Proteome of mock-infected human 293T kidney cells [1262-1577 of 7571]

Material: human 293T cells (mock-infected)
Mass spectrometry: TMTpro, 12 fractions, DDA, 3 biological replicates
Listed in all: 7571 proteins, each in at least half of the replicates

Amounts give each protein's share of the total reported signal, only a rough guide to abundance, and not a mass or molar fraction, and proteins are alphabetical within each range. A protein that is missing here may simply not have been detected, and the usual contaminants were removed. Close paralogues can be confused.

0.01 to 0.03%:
AARS2 Alanine--tRNA ligase, mitochondrial
ABCB7 Iron-sulfur clusters transporter ABCB7, mitochondrial
ABHD10 Palmitoyl-protein thioesterase ABHD10, mitochondrial
ACBD3 Golgi resident protein GCP60
ACOT1 Acyl-coenzyme A thioesterase 1
ACP1 Low molecular weight phosphotyrosine protein phosphatase
ADNP Activity-dependent neuroprotector homeobox protein
ADSS2 Adenylosuccinate synthetase isozyme 2
AHCTF1 Protein ELYS
AK1 Adenylate kinase isoenzyme 1
AK3 GTP:AMP phosphotransferase AK3, mitochondrial
AKAP1 A-kinase anchor protein 1, mitochondrial
ALCAM CD166 antigen
ALDH4A1 Delta-1-pyrroline-5-carboxylate dehydrogenase, mitochondrial
ALDH5A1 Succinate-semialdehyde dehydrogenase, mitochondrial
ANP32E Acidic leucine-rich nuclear phosphoprotein 32 family member E
ANXA4 Annexin A4
AP1M1 AP-1 complex subunit mu-1
AQR RNA helicase aquarius
ARID3A AT-rich interactive domain-containing protein 3A
ARL6IP1 ADP-ribosylation factor-like protein 6-interacting protein 1
ARPC4 Actin-related protein 2/3 complex subunit 4
ATAD1 Outer mitochondrial transmembrane helix translocase
ATP2B1 Plasma membrane calcium-transporting ATPase 1
ATP5F1E ATP synthase F(1) complex subunit epsilon, mitochondrial
ATP5MG ATP synthase F(0) complex subunit g, mitochondrial
ATP6V1C1 V-type proton ATPase subunit C 1
BAG2 BAG family molecular chaperone regulator 2
BAG6 Large proline-rich protein BAG6
BAZ1A Bromodomain adjacent to zinc finger domain protein 1A
BCCIP BRCA2 and CDKN1A-interacting protein
CA2 Carbonic anhydrase 2
CAB39 Calcium-binding protein 39
CAPNS1 Calpain small subunit 1
CAST Calpastatin
CBX1 Chromobox protein homolog 1
CCDC124 Coiled-coil domain-containing protein 124
CDC27 Cell division cycle protein 27 homolog
CDK5 Cyclin-dependent kinase 5
CELF1 CUGBP Elav-like family member 1
CEP170 Centrosomal protein of 170 kDa
CERS2 Ceramide synthase 2
CETN2 Centrin-2
CFL2 Cofilin-2
CHAMP1 Chromosome alignment-maintaining phosphoprotein 1
CHTOP Chromatin target of PRMT1 protein
CIAPIN1 Anamorsin
CLPTM1 Putative lipid scramblase CLPTM1
CMAS N-acylneuraminate cytidylyltransferase
CNDP2 Cytosolic non-specific dipeptidase
COLGALT1 Procollagen galactosyltransferase 1
COPS5 COP9 signalosome complex subunit 5
CORO1B Coronin-1B
COX6C Cytochrome c oxidase subunit 6C
CPSF1 Cleavage and polyadenylation specificity factor subunit 1
CPSF2 Cleavage and polyadenylation specificity factor subunit 2
CPSF7 Cleavage and polyadenylation specificity factor subunit 7
CSNK2B Casein kinase II subunit beta
DAP3 Small ribosomal subunit protein mS29
DBNL Drebrin-like protein
DCAF13 DDB1- and CUL4-associated factor 13
DDX50 ATP-dependent RNA helicase DDX50
DDX52 Probable ATP-dependent RNA helicase DDX52
DHCR7 7-dehydrocholesterol reductase
DHX16 Pre-mRNA-splicing factor ATP-dependent RNA helicase DHX16
DHX29 ATP-dependent RNA helicase DHX29
DHX37 Probable ATP-dependent RNA helicase DHX37
DIDO1 Death-inducer obliterator 1
DIMT1 Dimethyladenosine transferase
DNAAF5 Dynein axonemal assembly factor 5
DNAJC3 DnaJ homolog subfamily C member 3
DNAJC9 DnaJ homolog subfamily C member 9
DNM2 Dynamin-2
DOCK7 Dedicator of cytokinesis protein 7
DPYSL2 Dihydropyrimidinase-related protein 2
DRG2 Developmentally-regulated GTP-binding protein 2
ECI1 Enoyl-CoA delta isomerase 1, mitochondrial
EDC3 Enhancer of mRNA-decapping protein 3
EEF1A2 Elongation factor 1-alpha 2
EEF1E1 Eukaryotic translation elongation factor 1 epsilon-1
EIF2B4 Translation initiation factor eIF2B subunit delta
EIF4G3 Eukaryotic translation initiation factor 4 gamma 3
EML4 Echinoderm microtubule-associated protein-like 4
ENO2 Gamma-enolase
EPB41 Protein 4.1
EPPK1 Epiplakin
ERLIN1 Erlin-1
ERO1A ERO1-like protein alpha
ESYT2 Extended synaptotagmin-2
ETFDH Electron transfer flavoprotein-ubiquinone oxidoreductase, mitochondrial
FADS2 Acyl-CoA 6-desaturase
FAM162A Protein FAM162A
FAM98B Protein FAM98B
FAU Ubiquitin-like FUBI-ribosomal protein eS30 fusion protein
FHL1 Four and a half LIM domains protein 1
FLOT1 Flotillin-1
GALNT7 N-acetylgalactosaminyltransferase 7
GAPVD1 GTPase-activating protein and VPS9 domain-containing protein 1
GATAD2A Transcriptional repressor p66-alpha
GATAD2B Transcriptional repressor p66-beta
GCC2 GRIP and coiled-coil domain-containing protein 2
GLS Glutaminase kidney isoform, mitochondrial
GLYR1 Cytokine-like nuclear factor N-PAC
GNAS Guanine nucleotide-binding protein G(s) subunit alpha isoforms XLas
GNS N-acetylglucosamine-6-sulfatase
GORASP2 Golgi reassembly-stacking protein 2
GPKOW G-patch domain and KOW motifs-containing protein
GPS1 COP9 signalosome complex subunit 1
GRHPR Glyoxylate reductase/hydroxypyruvate reductase
GSTK1 Glutathione S-transferase kappa 1
GTF3C3 General transcription factor 3C polypeptide 3
GTF3C4 General transcription factor 3C polypeptide 4
H3-3A Histone H3.3
HAT1 Histone acetyltransferase type B catalytic subunit
HDAC1 Histone deacetylase 1
HDGFL2 Hepatoma-derived growth factor-related protein 2
HMOX1 Heme oxygenase 1
HMOX2 Heme oxygenase 2
HSD17B11 Estradiol 17-beta-dehydrogenase 11
HSDL2 Hydroxysteroid dehydrogenase-like protein 2
IDH3G Isocitrate dehydrogenase [NAD] subunit gamma, mitochondrial
IGF2BP3 Insulin-like growth factor 2 mRNA-binding protein 3
ILKAP Integrin-linked kinase-associated serine/threonine phosphatase 2C
IQGAP2 Ras GTPase-activating-like protein IQGAP2
ISOC1 Isochorismatase domain-containing protein 1
IVD Isovaleryl-CoA dehydrogenase, mitochondrial
KCTD12 BTB/POZ domain-containing protein KCTD12
KDM3B Lysine-specific demethylase 3B
KIF4A Chromosome-associated kinesin KIF4A
KRI1 Protein KRI1 homolog
LAMB1 Laminin subunit beta-1
LARP4B La-related protein 4B
LEMD3 Inner nuclear membrane protein Man1
LIMS1 LIM and senescent cell antigen-like-containing domain protein 1
LRBA Lipopolysaccharide-responsive and beige-like anchor protein
MAIP1 m-AAA protease-interacting protein 1, mitochondrial
MAP1B Microtubule-associated protein 1B
MAPRE2 Microtubule-associated protein RP/EB family member 2
MCCC2 Methylcrotonoyl-CoA carboxylase beta chain, mitochondrial
METAP1 Methionine aminopeptidase 1
MIF Macrophage migration inhibitory factor
MIPEP Mitochondrial intermediate peptidase
MMS19 MMS19 nucleotide excision repair protein homolog
MOGS Mannosyl-oligosaccharide glucosidase
MORF4L1 Mortality factor 4-like protein 1
MOV10 Helicase MOV-10
MPST 3-mercaptopyruvate sulfurtransferase
MRE11 Double-strand break repair protein MRE11
MRPL37 Large ribosomal subunit protein mL37
MRPL46 Large ribosomal subunit protein mL46
MRPS22 Small ribosomal subunit protein mS22
MRPS28 Small ribosomal subunit protein bS1m
MRPS31 Small ribosomal subunit protein mS31
MRPS5 Small ribosomal subunit protein uS5m
MTCH1 Mitochondrial carrier homolog 1
MTHFD2 Bifunctional methylenetetrahydrofolate dehydrogenase/cyclohydrolase, mitochondrial
MTPAP Poly(A) RNA polymerase, mitochondrial
MYCBP2 E3 ubiquitin-protein ligase MYCBP2
MYO18A Unconventional myosin-XVIIIa
MYO1D Unconventional myosin-Id
NAA10 N-alpha-acetyltransferase 10
NAP1L4 Nucleosome assembly protein 1-like 4
NAPA Alpha-soluble NSF attachment protein
NAXE NAD(P)H-hydrate epimerase
NEFM Neurofilament medium polypeptide
NIFK MKI67 FHA domain-interacting nucleolar phosphoprotein
NIPSNAP2 Protein NipSnap homolog 2
NLN Neurolysin, mitochondrial
NOC4L Nucleolar complex protein 4 homolog
NOVA2 RNA-binding protein Nova-2
NPC2 NPC intracellular cholesterol transporter 2
NSA2 Ribosome biogenesis protein NSA2 homolog
NT5DC1 5'-nucleotidase domain-containing protein 1
NTPCR Cancer-related nucleoside-triphosphatase
NUDT5 ADP-sugar pyrophosphatase
NVL Nuclear valosin-containing protein-like
NXF1 Nuclear RNA export factor 1
OCIAD1 OCIA domain-containing protein 1
OXA1L Mitochondrial inner membrane protein OXA1L
PABPC1 Polyadenylate-binding protein 1
PAF1 RNA polymerase II-associated factor 1 homolog
PAK1IP1 p21-activated protein kinase-interacting protein 1
PAM16 Mitochondrial import inner membrane translocase subunit TIM16
PCBD1 Pterin-4-alpha-carbinolamine dehydratase
PCK2 Phosphoenolpyruvate carboxykinase [GTP], mitochondrial
PCM1 Pericentriolar material 1 protein
PDAP1 28 kDa heat- and acid-stable phosphoprotein
PDHX Pyruvate dehydrogenase protein X component, mitochondrial
PFKM ATP-dependent 6-phosphofructokinase, muscle type
PGM3 Phosphoacetylglucosamine mutase
PGRMC2 Membrane-associated progesterone receptor component 2
PHIP PH-interacting protein
PIGT GPI-anchor transamidase component PIGT
PITPNB Phosphatidylinositol transfer protein beta isoform
PKN2 Serine/threonine-protein kinase N2
PLIN3 Perilipin-3
PLOD1 Procollagen-lysine,2-oxoglutarate 5-dioxygenase 1
POLA1 DNA polymerase alpha catalytic subunit
POLD1 DNA polymerase delta catalytic subunit
POLR1B DNA-directed RNA polymerase I subunit RPA2
POP1 Ribonucleases P/MRP protein subunit POP1
PPHLN1 Periphilin-1
PPP1CA Serine/threonine-protein phosphatase PP1-alpha catalytic subunit
PPP1R10 Serine/threonine-protein phosphatase 1 regulatory subunit 10
PPP1R12A Protein phosphatase 1 regulatory subunit 12A
PPP1R7 Protein phosphatase 1 regulatory subunit 7
PPP2R2A Serine/threonine-protein phosphatase 2A 55 kDa regulatory subunit B alpha isoform
PRKAR1A cAMP-dependent protein kinase type I-alpha regulatory subunit
PRP4K Serine/threonine-protein kinase PRP4 homolog
PRPSAP2 Phosphoribosyl pyrophosphate synthase-associated protein 2
PRRC1 Protein PRRC1
PSAP Prosaposin
PSMB6 Proteasome subunit beta type-6
PSMD7 26S proteasome non-ATPase regulatory subunit 7
PTCD3 Small ribosomal subunit protein mS39
PTMS Parathymosin
PTPN11 Tyrosine-protein phosphatase non-receptor type 11
PTPRF Receptor-type tyrosine-protein phosphatase F
QDPR Dihydropteridine reductase
RAB18 Ras-related protein Rab-18
RAB21 Ras-related protein Rab-21
RAB8A Ras-related protein Rab-8A
RAD21 Double-strand-break repair protein rad21 homolog
RAI14 Ankycorbin
RAVER1 Ribonucleoprotein PTB-binding 1
RBBP6 E3 ubiquitin-protein ligase RBBP6
RBBP7 Histone-binding protein RBBP7
RBM22 Pre-mRNA-splicing factor RBM22
RBM34 RNA-binding protein 34
RBM8A RNA-binding protein 8A
RCN2 Reticulocalbin-2
REEP5 Receptor expression-enhancing protein 5
RNF20 E3 ubiquitin-protein ligase BRE1A
RPF2 Ribosome production factor 2 homolog
RPL7L1 Ribosomal protein uL30-like
RPS6KA3 Ribosomal protein S6 kinase alpha-3
RRP15 RRP15-like protein
RRP9 U3 small nucleolar RNA-interacting protein 2
SAMM50 Sorting and assembly machinery component 50 homolog
SAR1A Small COPII coat GTPase SAR1A
SCFD1 Sec1 family domain-containing protein 1
SEC16A Protein transport protein Sec16A
SEC23A Protein transport protein Sec23A
SEH1L Nucleoporin SEH1
SGPL1 Sphingosine-1-phosphate lyase 1
SLC12A2 Solute carrier family 12 member 2
SLC25A10 Mitochondrial dicarboxylate carrier
SLC25A24 Mitochondrial adenyl nucleotide antiporter SLC25A24
SLC25A6 ADP/ATP translocase 3
SLK STE20-like serine/threonine-protein kinase
SNAP23 Synaptosomal-associated protein 23
SNRPA U1 small nuclear ribonucleoprotein A
SNX6 Sorting nexin-6
SOD2 Superoxide dismutase [Mn], mitochondrial
SORD Sorbitol dehydrogenase
SPART Spartin
SQLE Squalene monooxygenase
SRI Sorcin
SRPK1 SRSF protein kinase 1
SUPV3L1 ATP-dependent RNA helicase SUPV3L1, mitochondrial
SURF6 Surfeit locus protein 6
TARS2 Threonine--tRNA ligase, mitochondrial
TBC1D15 TBC1 domain family member 15
TCAF1 TRPM8 channel-associated factor 1
TEX10 Testis-expressed protein 10
THOP1 Thimet oligopeptidase
TIMM50 Mitochondrial import inner membrane translocase subunit TIM50
TJP2 Tight junction protein 2
TMA16 Translation machinery-associated protein 16
TMED2 Transmembrane emp24 domain-containing protein 2
TMED7 Transmembrane emp24 domain-containing protein 7
TMEM43 Transmembrane protein 43
TMOD3 Tropomodulin-3
TMX2 Thioredoxin-related transmembrane protein 2
TNPO3 Transportin-3
TOMM20 Mitochondrial import receptor subunit TOM20 homolog
TOMM34 Mitochondrial import receptor subunit TOM34
TOR1AIP1 Torsin-1A-interacting protein 1
TP53 Cellular tumor antigen p53
TP53BP1 TP53-binding protein 1
TPD52L2 Tumor protein D54
TRA2A Transformer-2 protein homolog alpha
TRIP12 E3 ubiquitin-protein ligase TRIP12
TRIP13 Pachytene checkpoint protein 2 homolog
TRIR Telomerase RNA component interacting RNase
TRRAP Transformation/transcription domain-associated protein
TSN Translin
TSNAX Translin-associated protein X
TSPAN6 Tetraspanin-6
TSR1 Pre-rRNA-processing protein TSR1 homolog
TTC19 Tetratricopeptide repeat protein 19, mitochondrial
TUBA4A Tubulin alpha-4A chain
TWF1 Twinfilin-1
TXNRD1 Thioredoxin reductase 1, cytoplasmic
UBE2D2 Ubiquitin-conjugating enzyme E2 D2
UBE2K Ubiquitin-conjugating enzyme E2 K
UCHL5 Ubiquitin carboxyl-terminal hydrolase isozyme L5
UGP2 UTP--glucose-1-phosphate uridylyltransferase
UHRF1 E3 ubiquitin-protein ligase UHRF1
UQCRFS1 Cytochrome b-c1 complex subunit Rieske, mitochondrial
UTP11 Probable U3 small nucleolar RNA-associated protein 11
UTP18 U3 small nucleolar RNA-associated protein 18 homolog
UTP4 U3 small nucleolar RNA-associated protein 4 homolog
VAT1 Synaptic vesicle membrane protein VAT-1 homolog
VIL1 Villin-1
VTA1 Vacuolar protein sorting-associated protein VTA1 homolog
WDR46 WD repeat-containing protein 46
WDR70 WD repeat-containing protein 70
XPOT Exportin-T
XRCC1 DNA repair protein XRCC1
YARS2 Tyrosine--tRNA ligase, mitochondrial
YTHDF2 YTH domain-containing family protein 2
ZC3H11A Zinc finger CCCH domain-containing protein 11A
ZC3H18 Zinc finger CCCH domain-containing protein 18
ZW10 Centromere/kinetochore protein zw10 homolog
ZYX Zyxin